== Xenopus laevis ercc2 – General transcription and DNA repair factor IIH helicase subunit XPD ==

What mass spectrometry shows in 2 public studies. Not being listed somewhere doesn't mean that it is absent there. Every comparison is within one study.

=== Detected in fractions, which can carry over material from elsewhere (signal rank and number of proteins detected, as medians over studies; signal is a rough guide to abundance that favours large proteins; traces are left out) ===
- egg extract, chromatin  no. 260 of 1100 (1 study)

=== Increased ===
- sperm chromatin re-isolated from Xenopus laevis egg extract | UV-C irradiated DNA vs untreated DNA | 2.9× (n=4)

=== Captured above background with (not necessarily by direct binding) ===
- DNA-bead pull-downs from Xenopus laevis egg extract | DNA beads vs control | 2.5× (n=4)